Trxr1 – Thioredoxin reductase 1, mitochondrial in Drosophila melanogaster

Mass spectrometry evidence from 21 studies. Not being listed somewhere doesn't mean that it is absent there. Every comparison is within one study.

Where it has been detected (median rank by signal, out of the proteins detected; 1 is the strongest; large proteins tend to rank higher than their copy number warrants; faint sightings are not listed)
  preblastoderm embryo extract; rank 28 of 2500 (1 study)
  testis; rank 140 of 5700 (1 study)
  S2R+ cells; rank 120 of 4200 (1 study)
  embryo; rank 76 of 1600 (1 study)
  head; rank 180 of 4600 (4 studies, 140 to 230)
  S2 cells (Drosophila melanogaster with Cricket paralysis virus); rank 120 of 1400 (1 study)
  S2 cells; rank 130 of 1400 (1 study)
  midgut; rank 150 of 1400 (3 studies, 130 to 170)
  whole body; rank 250 of 3100 (3 studies, 240 to 430)
  trachea; rank 140 of 700 (1 study)
  prepupa; rank 670 of 6900 (1 study)
  flight muscle; rank 460 of 2200 (1 study)
  larva; rank 1000 of 5100 (2 studies, 820 to 1300)
  female reproductive tract; rank 610 of 1700 (1 study)
  male accessory gland; rank 720 of 1500 (1 study)

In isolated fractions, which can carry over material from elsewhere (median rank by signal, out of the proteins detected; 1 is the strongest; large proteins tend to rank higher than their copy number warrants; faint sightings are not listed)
  L2-4 cells, cytoplasm; rank 160 of 3300 (1 study)
  L2-4 cells, membranes; rank 220 of 3900 (1 study)
  brain, mitochondria; rank 190 of 2000 (1 study)
  L2-4 cells, soluble nuclear extract; rank 290 of 3800 (1 study)
  L2-4 cells, chromatin; rank 320 of 3400 (1 study)

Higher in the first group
  POLγ exonuclease-deficient mtDNA mutator vs tamas wild-type control [fat body of third instar Drosophila melanogaster larvae]: 1.6× (n=4)
  P. entomophila infection (16 h) vs uninfected [dissected guts of adult female Drosophila melanogaster]: 1.6× (n=5)